# Cell division cycle and apoptosis regulator protein 1 (CCAR1), Homo sapiens (entries 1 to 286 of 858)

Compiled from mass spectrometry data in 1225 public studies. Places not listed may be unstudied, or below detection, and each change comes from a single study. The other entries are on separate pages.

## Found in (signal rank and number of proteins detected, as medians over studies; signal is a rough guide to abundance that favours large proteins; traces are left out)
• lung microvascular endothelial cells; rank 200 of 4600 (1 study)
• colon cancer cells; rank 260 of 6100 (1 study)
• oral squamous cell carcinoma; rank 230 of 4600 (1 study)
• RC-K8 cells; rank 340 of 7800 (1 study)
• GSC456 glioblastoma stem cells; rank 340 of 7000 (1 study)
• iPSC-derived neural cells; rank 380 of 8300 (1 study)
• tonsil; rank 310 of 5000 (1 study)
• D283 Med cells; rank 440 of 9600 (1 study)
• JJN-3 cells; rank 440 of 8400 (1 study)
• iPSC-derived neuronal cells; rank 440 of 7600 (1 study)
• acute myeloid leukemia cells; rank 330 of 4300 (1 study)
• OCI-Ly1 cells; rank 490 of 7900 (1 study)
• NCI-H1568 cells; rank 490 of 7200 (1 study)
• NCI-H929 cells; rank 550 of 8500 (1 study)
• LM2 cells; rank 520 of 7400 (1 study)
• lung adenocarcinoma cells; rank 460 of 5600 (3 studies, 260 to 1700)
• A549 cells (Homo sapiens with Simian adenovirus Y25 with Severe acute respiratory syndrome coronavirus 2); rank 490 of 6400 (1 study)
• HLE-B3 cells; rank 420 of 4600 (1 study)
• embryoid bodies; rank 540 of 7200 (1 study)
• SNU-C5 cells (Homo sapiens with Escherichia coli); rank 630 of 9100 (1 study)
• cervical squamous cell carcinoma cells; rank 520 of 6300 (1 study)
• N/TERT-1 keratinocytes; rank 550 of 6900 (1 study)
• TEX cells; rank 550 of 6800 (1 study)
• GP2d cells; rank 530 of 6200 (1 study)
• SNU-C5 cells; rank 600 of 8000 (1 study)
• anterior lens capsule; rank 500 of 5500 (1 study)
• tumor; rank 540 of 6200 (1 study)
• KBM-7 cells; rank 600 of 7500 (1 study)
• MEL202 R625G-DEG cells; rank 640 of 7900 (1 study)
• embryonic stem cells; rank 610 of 7100 (6 studies, 320 to 1700)
• BT-549 cells; rank 560 of 5900 (4 studies, 400 to 2000)
• naive pluripotent stem cells; rank 480 of 4300 (1 study)
• MDA-MB-231-LM2 cells; rank 550 of 5600 (1 study)
• Huh7 cells (Homo sapiens with MERS coronavirus); rank 620 of 6900 (1 study)
• proximal tubular epithelial cells; rank 590 of 6400 (1 study)
• Hep3B2.1-7 cells; rank 600 of 6600 (1 study)
• Kasumi-1 cells; rank 500 of 4500 (3 studies, 350 to 720)
• SNU-423 cells; rank 620 of 6600 (1 study)
• fibroblasts (Homo sapiens with Murine respirovirus); rank 670 of 7300 (1 study)
• fibroblasts (Homo sapiens with Human betaherpesvirus 5); rank 650 of 6900 (1 study)
• VL-17A cells; rank 620 of 6100 (1 study)
• TIG-3 cells; rank 650 of 6700 (1 study)
• peripheral blood leukocytes; rank 510 of 4100 (1 study)
• iPSC-derived cardiac cells; rank 660 of 6800 (1 study)
• Huh7 cells (Homo sapiens with SARS coronavirus); rank 650 of 6500 (1 study)
• Flp-In T-REx 293 cells; rank 740 of 8300 (1 study)
• pancreatic neuroendocrine neoplasm; rank 680 of 7000 (1 study)
• NALM-6 cells; rank 740 of 8100 (1 study)
• ovarian clear cell carcinoma cells; rank 640 of 6100 (1 study)
• peripheral blood AML blasts; rank 620 of 5500 (1 study)
• iPSC-derived retinal pigment epithelium; rank 740 of 7600 (1 study)
• T2 cells; rank 580 of 4700 (1 study)
• HFFF-TERT fibroblasts (Homo sapiens with Human betaherpesvirus 5); rank 720 of 7000 (2 studies, 550 to 880)
• stem cell-derived cerebral organoids; rank 640 of 5600 (1 study)
• memory T cells; rank 650 of 5500 (1 study)
• prostate cancer cells; rank 600 of 4500 (4 studies, 290 to 1600)
• AML blasts; rank 680 of 5800 (2 studies, 620 to 750)
• Merkel cell carcinoma xenograft tumor (Homo sapiens with Mus musculus); rank 930 of 11000 (1 study)
• KYSE-270 cells; rank 820 of 8300 (1 study)
• LS180 cells; rank 940 of 11000 (1 study)
• testis; rank 680 of 5700 (1 study)
• CD4+CCR6+ T cells; rank 650 of 5000 (1 study)
• KM12L4a cells; rank 700 of 5600 (1 study)
• Caco-2 cells; rank 650 of 4900 (6 studies, 220 to 1200)
• induced hepatocytes; rank 720 of 5900 (1 study)
• CD34+ hematopoietic stem/progenitor cells; rank 790 of 7000 (1 study)
• VCaP cells; rank 750 of 6300 (2 studies, 490 to 1000)
• 1321N1 cells; rank 990 of 11000 (1 study)
• peripheral blood leukemia cells; rank 720 of 5600 (3 studies, 590 to 740)
• naive T cells; rank 710 of 5400 (1 study)
• cancer cell lines; rank 810 of 6900 (2 studies, 380 to 1200)
• renal proximal tubular epithelial cells; rank 860 of 7500 (1 study)
• ML-2 cells; rank 750 of 5800 (1 study)
• renal proximal tubular epithelial cells (Homo sapiens with BK polyomavirus); rank 860 of 7500 (1 study)
• A549 cells (Homo sapiens with Human adenovirus C serotype 5); rank 750 of 5600 (1 study)
• SW480 and SW620 cells; rank 620 of 3700 (1 study)
• urothelial cells; rank 890 of 7500 (1 study)
• urothelial cells (Homo sapiens with BK polyomavirus); rank 890 of 7500 (1 study)
• OVCAR-8 cells; rank 810 of 6000 (3 studies, 540 to 1500)
• OCI-AML2 cells; rank 760 of 5200 (2 studies, 620 to 910)
• 1411H cells; rank 480 of 2100 (1 study)
• osteosarcoma cells; rank 890 of 7100 (1 study)
• cultured breast cell line; rank 880 of 6900 (1 study)
• MRC-5 cells (Homo sapiens with Simian adenovirus Y25 with Severe acute respiratory syndrome coronavirus 2); rank 820 of 5900 (1 study)
• U1 cells (Homo sapiens with Human immunodeficiency virus 1); rank 860 of 6400 (1 study)
• HEK293T cells (Homo sapiens with Severe acute respiratory syndrome coronavirus 2); rank 780 of 5200 (1 study)
• SK-N-BE(2) cells (Homo sapiens with Human alphaherpesvirus 3); rank 800 of 5600 (1 study)
• peripheral blood mononuclear cells; rank 840 of 6100 (4 studies, 190 to 2200)
• lymphoma cell lines; rank 1000 of 9100 (1 study)
• giant cell tumor of bone cells; rank 900 of 7000 (1 study)
• medulloblastoma; rank 940 of 7700 (2 studies, 870 to 1000)
• A549-ACE2 cells; rank 810 of 5700 (3 studies, 480 to 980)
• RMG-1 cells; rank 540 of 2500 (1 study)
• SW620 cells; rank 870 of 6500 (5 studies, 730 to 1200)
• U937 cells; rank 790 of 5400 (6 studies, 740 to 1100)
• SKM-1 cells; rank 840 of 6000 (1 study)
• mammary epithelial and breast cancer cell lines; rank 710 of 4300 (1 study)
• kidney tubular epithelial cells; rank 1000 of 9200 (1 study)
• HFFF-TERT fibroblasts; rank 910 of 6900 (2 studies, 760 to 1100)
• A549-ACE2 cells (Homo sapiens with Severe acute respiratory syndrome-related coronavirus); rank 830 of 5700 (1 study)
• low-grade serous ovarian cancer cells; rank 650 of 3400 (1 study)
• KG-1a cells; rank 860 of 6000 (1 study)
• MM6 cells; rank 860 of 5900 (1 study)
• SK-BR-3 cells; rank 840 of 5600 (3 studies, 520 to 1700)
• SIG-M5 cells; rank 860 of 5800 (1 study)
• THP-1 macrophages (Homo sapiens with Vaccinia virus); rank 960 of 7200 (1 study)
• EOL-1 cells; rank 860 of 5900 (1 study)
• lymphoblastoid cells; rank 680 of 3600 (2 studies, 350 to 1000)
• A549-ACE2 cells (Homo sapiens with Severe acute respiratory syndrome coronavirus 2); rank 850 of 5700 (3 studies, 520 to 1000)
• RS4;11 cells; rank 860 of 5800 (1 study)
• 1BR3-hTERT cells; rank 980 of 7400 (1 study)
• mammary xenograft tumor (Homo sapiens with Mus musculus); rank 1000 of 8100 (1 study)
• Burkitt lymphoma tumor; rank 800 of 4900 (1 study)
• HaCaT cells (Homo sapiens with Human alphaherpesvirus 1); rank 870 of 5800 (1 study)
• Panc 10.05 cells; rank 840 of 5500 (1 study)
• Caco-2 cells (Homo sapiens with Severe acute respiratory syndrome coronavirus 2); rank 810 of 5100 (4 studies, 580 to 1500)
• hESC-derived organoids; rank 970 of 7200 (1 study)
• NB1 cells; rank 1000 of 8300 (2 studies, 510 to 1600)
• medulloblastoma tumor; rank 1000 of 8300 (1 study)
• 451Lu cells; rank 730 of 4000 (1 study)
• RPMI-8226 cells; rank 920 of 6200 (2 studies, 900 to 930)
• AML cells; rank 890 of 5800 (4 studies, 490 to 1100)
• HFFF-TERT fibroblasts (Homo sapiens with Vaccinia virus); rank 970 of 6900 (2 studies, 820 to 1100)
• MDA-MB-435 cells; rank 530 of 2000 (1 study)
• HFFF-TERT fibroblasts (Homo sapiens with human cytomegalovirus); rank 890 of 5800 (1 study)
• gastric cancer cell lines; rank 1000 of 7500 (1 study)
• HaCaT cells; rank 900 of 5800 (5 studies, 880 to 1800)
• MCF7 and T47D cells; rank 1000 of 7400 (1 study)
• A2780 cells; rank 930 of 6100 (4 studies, 510 to 1400)
• SK-N-BE(2) cells; rank 960 of 6600 (2 studies, 740 to 1200)
• Mono-Mac-6 cells; rank 920 of 6000 (1 study)
• BT-474 cells; rank 910 of 5800 (4 studies, 330 to 1400)
• HCCLM3 cells; rank 910 of 5800 (1 study)
• QBI-293 cells; rank 1000 of 7000 (1 study)
• LS1034 cells; rank 1100 of 7900 (1 study)
• KG-1 cells; rank 930 of 6000 (1 study)
• skin-derived mast cells; rank 770 of 4100 (1 study)
• Ewing sarcoma xenograft tumors (Homo sapiens with Mus musculus); rank 900 of 5600 (1 study)
• ME-1 cells; rank 910 of 5800 (1 study)
• KMS-34 cells; rank 820 of 4700 (1 study)
• KM12 cells; rank 890 of 5500 (2 studies, 330 to 1500)
• SD-1 cells; rank 910 of 5700 (1 study)
• neural stem cells; rank 1100 of 8400 (2 studies, 960 to 1300)
• JeKo-1 cells; rank 910 of 5500 (1 study)
• cultured cancer cells; rank 1100 of 8300 (1 study)
• MOLT-4 cells; rank 920 of 5600 (2 studies, 860 to 970)
• A549 cells (Homo sapiens with Influenza A virus); rank 1000 of 7100 (4 studies, 520 to 1200)
• BEAS-2B cells; rank 810 of 4400 (2 studies, 240 to 1400)
• NCI-H23 cells; rank 910 of 5400 (2 studies, 800 to 1000)
• SU.86.86 cells; rank 1100 of 7900 (1 study)
• Hs 578T cells; rank 930 of 5600 (2 studies, 860 to 1000)
• COR-L24 cells; rank 1100 of 8500 (1 study)
• LNCaP AI cells; rank 1000 of 6700 (1 study)
• UT-7 cells; rank 950 of 5900 (1 study)
• SET-2 cells; rank 960 of 5900 (1 study)
• OCI-AML5 cells; rank 960 of 5900 (1 study)
• THP-1 cells (Homo sapiens with Semliki Forest virus); rank 880 of 4900 (1 study)
• CHP-212 cells; rank 550 of 1900 (1 study)
• SUM159PT cells; rank 940 of 5600 (5 studies, 670 to 2200)
• SKOV3-IP1 cells; rank 1000 of 6300 (1 study)
• prostate tumor orthograft (Homo sapiens with Mus musculus); rank 680 of 3000 (1 study)
• 293T cells (Homo sapiens with Severe acute respiratory syndrome coronavirus 2); rank 1100 of 7600 (1 study)
• TT cells; rank 1100 of 8100 (1 study)
• KARPAS-45 cells; rank 740 of 3400 (1 study)
• A549-hACE2 cells; rank 1000 of 6700 (1 study)
• MDA-MB-468 cells; rank 960 of 5600 (5 studies, 630 to 1200)
• colon organoids; rank 940 of 5400 (2 studies, 780 to 1100)
• LOUCY cells; rank 780 of 3600 (1 study)
• induced pluripotent stem cells; rank 1100 of 7000 (20 studies, middle half 840 to 1300)
• NB4 cells; rank 900 of 4900 (2 studies, 850 to 960)
• HK-2 cells (Homo sapiens with Severe acute respiratory syndrome coronavirus 2); rank 850 of 4300 (1 study)
• astrocytes (Homo sapiens with Human immunodeficiency virus 1 with Severe acute respiratory syndrome coronavirus 2); rank 970 of 5600 (1 study)
• ARPE-19 cells; rank 1100 of 6600 (2 studies, 590 to 1500)
• HBLAK cells; rank 640 of 2400 (1 study)
• 92-1 cells; rank 710 of 2900 (1 study)
• BT12 cells; rank 640 of 2400 (1 study)
• RKO cells; rank 950 of 5200 (9 studies, middle half 890 to 1300)
• SF188 cells; rank 690 of 2800 (1 study)
• CD3+ T cells; rank 730 of 3100 (1 study)
• trophectoderm-like cells; rank 1200 of 8600 (1 study)
• HAP1 cells; rank 1100 of 7000 (12 studies, middle half 780 to 1200)
• chronic lymphocytic leukemia cells; rank 820 of 3800 (3 studies, 470 to 840)
• iPSC-derived astrocytes (Homo sapiens with JC polyomavirus); rank 1200 of 7600 (1 study)
• ALL-SIL cells; rank 760 of 3300 (1 study)
• H9 embryonic stem cells; rank 900 of 4600 (1 study)
• U-87 MG cells; rank 1100 of 7400 (3 studies, 990 to 1800)
• OCI-AML3 cells; rank 880 of 4300 (3 studies, 630 to 1700)
• 293T cells; rank 980 of 5400 (2 studies, 820 to 1100)
• DKFZ-BT66 cells; rank 1000 of 5700 (1 study)
• H1792 cells; rank 730 of 2900 (1 study)
• PLB-985 cells; rank 1000 of 5900 (1 study)
• low-grade serous ovarian carcinoma cell lines; rank 1000 of 5500 (1 study)
• conventional CD4+ T cells; rank 740 of 3000 (1 study)
• T-ALL cells; rank 940 of 4800 (2 studies, 770 to 1100)
• 22Rv1 cells; rank 980 of 5100 (8 studies, middle half 660 to 1200)
• midbrain organoids; rank 1100 of 6300 (1 study)
• WaGa cells (Homo sapiens with Merkel cell polyomavirus); rank 890 of 4200 (1 study)
• MKL-1 cells (Homo sapiens with Merkel cell polyomavirus); rank 860 of 3900 (1 study)
• fibroblasts (Homo sapiens with human cytomegalovirus); rank 1100 of 6600 (1 study)
• HL-60 cells; rank 1000 of 5400 (5 studies, 660 to 1600)
• CD8+ CAR-T cells; rank 1100 of 6400 (1 study)
• regulatory T cells; rank 780 of 3100 (1 study)
• choroid plexus organoids; rank 1100 of 6300 (1 study)
• brain organoids (Homo sapiens with Oropouche virus); rank 1000 of 5200 (1 study)
• A549 cells (Homo sapiens with Influenza B virus); rank 1000 of 5300 (1 study)
• IGROV1 cells; rank 1000 of 5200 (1 study)
• PL-21 cells; rank 1100 of 5700 (1 study)
• HFFF2 cells; rank 1200 of 6700 (1 study)
• HEL92.1.7 cells; rank 1100 of 5800 (1 study)
• glioblastoma cells; rank 1100 of 6400 (5 studies, 930 to 2600)
• H460 cells; rank 980 of 4800 (2 studies, 940 to 1000)
• A549 cells; rank 1100 of 6200 (32 studies, middle half 750 to 1300)
• CD34+ bone marrow cells; rank 910 of 4100 (1 study)
• HPB-ALL cells; rank 810 of 3200 (1 study)
• OECM-1 cells; rank 1200 of 6700 (1 study)
• PSN1 cells; rank 1300 of 8900 (1 study)
• DKFZ-BT40 cells; rank 1100 of 5600 (1 study)
• CD4+ T cells; rank 1000 of 5200 (4 studies, 620 to 1600)
• K562 cells; rank 1100 of 5900 (23 studies, middle half 810 to 1400)
• spleen; rank 820 of 3200 (1 study)
• placenta barrier model; rank 1200 of 7000 (1 study)
• LNCaP cells; rank 1000 of 5000 (8 studies, middle half 760 to 1200)
• Expi293F cells; rank 840 of 3400 (1 study)
• HMC3 cells; rank 1300 of 8100 (2 studies, 1000 to 1600)
• pluripotent stem cell-derived neurons; rank 920 of 4100 (1 study)
• Huh1 cells; rank 1100 of 5900 (2 studies, 650 to 1600)
• MV4-11 cells; rank 1200 of 6300 (6 studies, 450 to 1900)
• astrocytes (Homo sapiens with Severe acute respiratory syndrome coronavirus 2); rank 1100 of 5600 (1 study)
• MRC-5 cells; rank 1000 of 4700 (2 studies, 910 to 1100)
• PEER cells; rank 850 of 3400 (1 study)
• Ramos cells; rank 1100 of 5500 (4 studies, 850 to 1300)
• SW1463 cells; rank 1400 of 8600 (1 study)
• intermediate monocytes; rank 940 of 4100 (1 study)
• A549-hACE2 cells (Homo sapiens with Severe acute respiratory syndrome coronavirus 2); rank 1200 of 6700 (1 study)
• lentoid bodies; rank 1400 of 8700 (1 study)
• T-REx-293 cells; rank 1200 of 7100 (2 studies, 820 to 1700)
• ovarian carcinoma; rank 980 of 4400 (1 study)
• dermal microvascular endothelial cells; rank 1200 of 6700 (2 studies, 1100 to 1400)
• OKF6/TERT1 cells; rank 950 of 4100 (1 study)
• OE33 cells; rank 1000 of 4600 (2 studies, 910 to 1100)
• iPSC-derived neurons; rank 1200 of 6800 (6 studies, 480 to 2200)
• SK-N-SH cells (Homo sapiens with Severe acute respiratory syndrome coronavirus 2); rank 1000 of 4600 (1 study)
• neural retina; rank 430 of 810 (1 study)
• iPSC-derived myoblasts; rank 1100 of 5700 (1 study)
• HEK293 Flp-In cells; rank 1400 of 8400 (1 study)
• urothelial tumoroids; rank 930 of 3800 (1 study)
• LM3 cells; rank 1100 of 5300 (1 study)
• Huh7 cells (Homo sapiens with Severe acute respiratory syndrome coronavirus 2); rank 1200 of 5900 (2 studies, 1100 to 1200)
• SW1990 cells; rank 1300 of 7000 (1 study)
• CCRF-CEM cells; rank 910 of 3600 (1 study)
• urothelial tumor cells; rank 920 of 3700 (1 study)
• skin tumor; rank 1200 of 6500 (1 study)
• neurons; rank 1100 of 5800 (1 study)
• T47D cells; rank 990 of 4300 (8 studies, middle half 520 to 1400)
• SH-SY5Y cells; rank 1300 of 7500 (13 studies, middle half 1000 to 1800)
• SEM cells; rank 1400 of 8100 (1 study)
• neural progenitor cells; rank 1200 of 5700 (5 studies, 920 to 1300)
• OV231 cells; rank 1300 of 7200 (1 study)
• HSMM-C3 cells; rank 980 of 4100 (1 study)
• MIA PaCa-2 cells; rank 1200 of 5600 (10 studies, middle half 770 to 1500)
• HEK293 cells; rank 1200 of 5500 (51 studies, middle half 930 to 1700)
• U251 cells; rank 1100 of 5400 (3 studies, 830 to 1400)
• SW480 cells; rank 1300 of 6700 (8 studies, middle half 1100 to 2000)
• KM12SM cells; rank 1300 of 6700 (1 study)
• HFFF2 cells (Homo sapiens with Human betaherpesvirus 5); rank 1300 of 6800 (1 study)
• K029A cells; rank 1300 of 6600 (1 study)
• thymus; rank 870 of 3100 (1 study)
• A673 cells; rank 1200 of 5900 (2 studies, 1100 to 1300)
• Jurkat cells; rank 1200 of 5900 (18 studies, middle half 1100 to 1500)
• OVCAR-3 cells; rank 1500 of 8700 (2 studies, 1300 to 1700)
• THP-1 cells; rank 1100 of 4400 (20 studies, middle half 960 to 1200)
• breast cell lines; rank 770 of 2300 (1 study)
• NCI-H292 cells; rank 1200 of 6000 (1 study)
• Flp-In 293 cells; rank 1400 of 7700 (1 study)
• Huh7 cells; rank 1300 of 7000 (12 studies, middle half 960 to 1700)
• iPSC-derived dopaminergic neurons; rank 1500 of 8800 (1 study)
• umbilical vein endothelial cells; rank 1200 of 5400 (5 studies, 1000 to 3100)
• pleura; rank 1200 of 5500 (1 study)
• Panc-1 cells; rank 1300 of 6200 (6 studies, 870 to 3000)
• pancreatic duct-like organoids; rank 1200 of 5200 (2 studies, 850 to 1500)
• ES-2 cells; rank 1100 of 4800 (1 study)
• A431/CCKBR cells; rank 970 of 3500 (1 study)
• nasal mucosa; rank 1000 of 4000 (1 study)
• hTERT RPE-1 cells; rank 1400 of 7100 (3 studies, 860 to 1800)
• BJ-5ta cells; rank 1300 of 6400 (1 study)
• HD-MB03 cells; rank 1100 of 4300 (2 studies, 810 to 1300)